Homo sapiens CCBE1 – Collagen and calcium-binding EGF domain-containing protein 1 [Q6UXH8]

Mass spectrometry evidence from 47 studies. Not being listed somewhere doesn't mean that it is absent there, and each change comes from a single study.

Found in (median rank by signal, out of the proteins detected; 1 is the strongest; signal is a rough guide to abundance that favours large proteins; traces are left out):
soleus muscle | #2000 of 5800 (1 study)
gingival fibroblasts (Homo sapiens with Human alphaherpesvirus 1) | #2200 of 5200 (1 study)
embryoid bodies | #3100 of 8900 (1 study)
fibroblasts | #2900 of 6000 (4 studies, 1900 to 4900)
1BR3-hTERT cells | #3200 of 7400 (1 study)
granulosa cells | #2900 of 5700 (1 study)
dermal fibroblasts | #3000 of 6200 (4 studies, 2000 to 3800)
foreskin fibroblasts | #3000 of 4800 (1 study)
skin fibroblasts | #3800 of 6400 (2 studies, 2600 to 5100)
hTERT RPE-1 cells | #4400 of 7800 (2 studies, 4000 to 4800)
SUM159PT cells | #4100 of 6400 (1 study)
mesenchymal stem cells | #4400 of 6800 (1 study)
U2OS cells | #4800 of 8000 (1 study)
iPSC-derived cardiomyocytes | #5800 of 11000 (1 study)
cholangiocytes | #4700 of 7500 (1 study)
fibroblasts (Homo sapiens with Murine respirovirus) | #4900 of 7300 (1 study)
mesangial cells | #4800 of 6800 (1 study)
embryonic stem cells | #5800 of 8900 (1 study)

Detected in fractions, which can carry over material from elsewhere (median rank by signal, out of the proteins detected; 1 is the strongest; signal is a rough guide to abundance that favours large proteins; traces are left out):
hTERT-RPE1 cells, culture medium | #100 of 540 (1 study)
ASC52telo cells, extracellular vesicles | #280 of 3700 (1 study)
dental pulp stem cells, culture medium | #220 of 2300 (1 study)
breast fibroblasts, extracellular vesicles | #190 of 1100 (1 study)
WI-26 fibroblasts, culture medium | #250 of 2000 (1 study)
stem cells from human exfoliated deciduous teeth, culture medium | #280 of 2100 (1 study)
mesenchymal stromal cells, extracellular vesicles | #400 of 2200 (1 study)
pancreatic stellate cells, culture medium | #320 of 1100 (1 study)
bone marrow mesenchymal stromal cells, culture medium | #430 of 1900 (1 study)
MDA-MB-231 cells, culture medium | #570 of 2500 (2 studies, 530 to 610)

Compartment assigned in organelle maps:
plasma membrane | U2OS cells

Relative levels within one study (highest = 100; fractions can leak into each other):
embryoid bodies 100, foreskin fibroblasts 58, embryonic stem cells 26
fractions of MDA-MB-231 cells: large extracellular vesicles 100, small extracellular vesicles 97, motile vesicles 21, blebbisomes 8

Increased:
adrenal gland tissue from children | adrenocortical tumour vs normal adrenal tissue | 1.9-fold (n=32)
embryoid bodies differentiated from human HS980 embryonic stem cells vs human HS980 embryonic stem cells | embryoid body differentiation vs undifferentiated stem cells | 3.8-fold (n=3)
human HT-1080 cells | NCGC-6782 (1 µM, 24 h) vs DMSO | 2.5-fold (n=4)
human IMR90 lung fibroblasts | replicative senescent vs proliferative cells | 1.6-fold (n=4)
human IMR90 lung fibroblasts | replicative senescence vs proliferative cells | 1.6-fold (n=4)
human IMR90 lung fibroblasts | replicative senescence vs proliferative | 1.8-fold (n=4)
human IMR90 lung fibroblasts | replicative senescence vs proliferative, both treated with 8 uM Bortezomib for 4 h | 1.5-fold (n=4)
human UM-Chor1 chordoma cells expressing Cas9 | TBXT-inhibiting DARPin D4 vs control DARPin E3_5, both with non-targeting sgRNA | 2.4-fold (n=3)
human UM-Chor1 chordoma cells expressing Cas9 | TBXT-inhibiting DARPin D4 vs control DARPin E3_5, both with IGFBP3 knockout | 1.9-fold (n=3)

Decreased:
human A431 epidermoid carcinoma cells | gefitinib (48 h) vs untreated, both with control siRNA | 1.3-fold (n=3)
human HFFF-TERT fibroblasts | vaccinia virus 18 h vs 18 h mock | 2-fold (n=3)
human HMC3 microglial cells | narciclasine (24 h) vs DMSO | 2.2-fold (n=3)
human HMC3 microglial cells | Torin2 (24 h) vs DMSO | 2.3-fold (n=3)
human HT-1080 fibrosarcoma cells | RSL3 vs vehicle (DMSO) | 1.4-fold (n=3)
human hTERT-RPE-1 cells synchronised with palbociclib | 10 h (G2) vs 0 h after release from palbociclib arrest | 1.4-fold (n=2)
human hTERT-RPE-1 cells synchronised with palbociclib | 15 h (M/early G1) vs 0 h after release from palbociclib arrest | 1.3-fold (n=2)
proliferative early-passage human IMR90 lung fibroblasts | DMAG-17 (3 days) vs untreated | 2.1-fold (n=3)
proliferative early-passage human IMR90 lung fibroblasts | serum starvation (0.01% FBS, 1 day) vs complete medium | 4.9-fold (n=3)
proliferative early-passage human IMR90 lung fibroblasts | hydrogen peroxide (2 h, lysed 24 h later) vs untreated | 2.1-fold (n=3)
human induced pluripotent stem cells 201B7 vs human dermal fibroblasts HDF1388 in culture | iPSC 201B7 vs parental dermal fibroblasts | quantified only in Fibroblasts (n=3)
culture medium of human kidney PDGFRβ+ mesenchymal cells | TGF-β1 (48 h) vs untreated | 1.6-fold (n=3)
immortalized human KM155C25 skeletal muscle satellite cells | differentiation day 1 (24 h) vs proliferating myoblasts (day -1) | 2.7-fold (n=3)
immortalized human KM155C25 skeletal muscle satellite cells | differentiation day 2 (48 h) vs proliferating myoblasts (day -1) | 2.7-fold (n=3)
immortalized human KM155C25 skeletal muscle satellite cells | differentiation day 3 (72 h) vs proliferating myoblasts (day -1) | 2.7-fold (n=3)
immortalized human KM155C25 skeletal muscle satellite cells | differentiation day 4 (96 h) vs proliferating myoblasts (day -1) | 3-fold (n=3)
conditioned medium of human LX-2 hepatic stellate cell line | TGF-β1 vs untreated | 1.5-fold (n=4)
serum-free culture medium of human MDA-MB-231 breast cancer cells | palbociclib (7 days) vs DMSO | 2.2-fold (n=3)
secreted proteins in serum-free culture medium of human hTERT RPE-1 cells | MIA3/TANGO1-edited clones vs wild type | 3.5-fold (n=3)
chromatin fraction of human U2OS cells | H2O2 (60 min) vs untreated | quantified only in untreated (n=4)

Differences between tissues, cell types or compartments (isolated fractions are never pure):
Homo sapiens | foreskin fibroblasts vs HS980 embryonic stem cells | 2.2-fold higher (n=3)
extracellular vesicles from human MDA-MB-231 breast cancer cells | MoVes vs small EVs | 4.5-fold lower (n=3)